## Sec61b, Protein transport protein Sec61 subunit beta in Rattus norvegicus [B2RZD1]

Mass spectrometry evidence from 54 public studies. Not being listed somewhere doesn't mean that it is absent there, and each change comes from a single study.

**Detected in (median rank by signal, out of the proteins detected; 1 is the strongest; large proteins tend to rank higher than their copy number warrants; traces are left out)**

- submandibular gland: rank 180 of 4700 (1 study)
- glomerulus: rank 220 of 6200 (1 study)
- cultured neuronal cells: rank 350 of 6300 (1 study)
- kidney tubules: rank 480 of 5900 (1 study)
- heart primordium: rank 860 of 7200 (1 study)
- bone marrow mesenchymal stromal cells: rank 890 of 7300 (1 study)
- NR8383 cells: rank 850 of 6000 (1 study)
- primitive heart tube: rank 1100 of 7100 (1 study)
- INS-1E cells: rank 1000 of 6300 (2 studies, 820 to 1300)
- blood: rank 480 of 1400 (1 study)
- Sertoli cells: rank 900 of 4400 (1 study)
- astrocytes: rank 880 of 3700 (1 study)
- spermatocytes: rank 990 of 4300 (1 study)
- spermatids: rank 980 of 4200 (1 study)
- R28 cells: rank 1000 of 4200 (1 study)
- cardiac fibroblasts: rank 840 of 2800 (1 study)
- liver: rank 1000 of 3500 (7 studies, 550 to 2000)
- oligodendrocyte precursor cells: rank 1100 of 3400 (1 study)
- cardiomyocytes: rank 1200 of 4000 (3 studies, 610 to 2700)
- heart: rank 1300 of 4600 (3 studies, 1100 to 2800)
- cortical neurons: rank 1200 of 3300 (2 studies, 730 to 1600)
- primary hepatocytes: rank 980 of 2200 (1 study)
- PC12 cells: rank 1400 of 3600 (1 study)
- atrial cardiomyocytes: rank 1600 of 4400 (1 study)
- RCS cells: rank 1400 of 3400 (1 study)
- thymus: rank 1600 of 3800 (1 study)
- lung: rank 1900 of 5100 (1 study)
- cochlea: rank 1300 of 2000 (1 study)
- testis: rank 1900 of 4400 (2 studies, 1600 to 2200)
- kidney: rank 2800 of 6500 (2 studies, 2300 to 3200)
- spinal cord: rank 2800 of 6700 (2 studies, 2500 to 3200)
- heart left ventricle: rank 2000 of 3100 (2 studies, 1600 to 2400)
- frontal cortex: rank 2500 of 4800 (1 study)
- left ventricle: rank 2700 of 5400 (1 study)
- right atrium: rank 2800 of 5700 (1 study)
- hippocampus: rank 2900 of 5600 (5 studies, 1700 to 3800)
- left atrium: rank 3100 of 5600 (1 study)
- medial prefrontal cortex: rank 2800 of 4500 (1 study)
- medial amygdala: rank 2900 of 4500 (1 study)
- right ventricle: rank 3100 of 5300 (1 study)
- brain: rank 3400 of 6100 (2 studies, 1800 to 5000)
- cerebellum molecular layer: rank 3200 of 5100 (1 study)
- INS-1 cells: rank 3300 of 5000 (1 study)

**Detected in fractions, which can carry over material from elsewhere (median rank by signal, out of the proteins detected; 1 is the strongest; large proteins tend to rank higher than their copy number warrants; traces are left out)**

- INS-1E cells, membranes: rank 380 of 9300 (1 study)
- INS-1E cells, nucleus: rank 1400 of 9300 (1 study)
- L6 myoblasts, membranes: rank 1400 of 6200 (1 study)

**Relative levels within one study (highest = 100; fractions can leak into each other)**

- lung 100, testis 83, kidney 80, skeletal muscle 36
- fractions of INS-1E cells: membranes 100, whole 43, nucleus 28, cytoplasm 1

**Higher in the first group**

- bile acid diet (1% w/w, 10 days) vs control diet, in colonic epithelial cells isolated from male Wistar Munich rats: 1.4× (n=5)
- pregnancy (day 18 of gestation) vs non-pregnant, in liver of adult female Wistar rats: 1.8× (n=7)
- Tbx18 transduction vs GFP transduction, in neonatal rat ventricular myocytes in culture: 1.3× (n=5)

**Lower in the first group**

- 3 days of differentiation vs undifferentiated myoblasts, in membrane-enriched fraction of rat L6 myoblast cell line differentiated into myotubes: 1.6× (n=3)
- 7-day myotubes vs undifferentiated myoblasts, in membrane-enriched fraction of rat L6 myoblast cell line differentiated into myotubes: 2.4× (n=3)

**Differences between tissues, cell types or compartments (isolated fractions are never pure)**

- brain vs liver, in Rattus norvegicus: 4.2× lower (n=3)
- cardiac fibroblasts vs cardiomyocytes, in Rattus norvegicus: 1.7× higher (n=3)
- cytoplasm vs total lysate, in Rattus norvegicus INS-1E cells: 66× lower (n=3)
- membrane fraction vs total lysate, in Rattus norvegicus INS-1E cells: 1.8× higher (n=3)
- nucleus vs total lysate, in Rattus norvegicus INS-1E cells: 1.6× lower (n=3)
- kidney vs liver, in Rattus norvegicus: 3.1× lower (n=3)
- tubules vs glomeruli, after ex vivo perifusion, in Rattus norvegicus: 2.2× lower (n=3)
- leg muscle vs kidney, in Rattus norvegicus: 2× lower (n=4)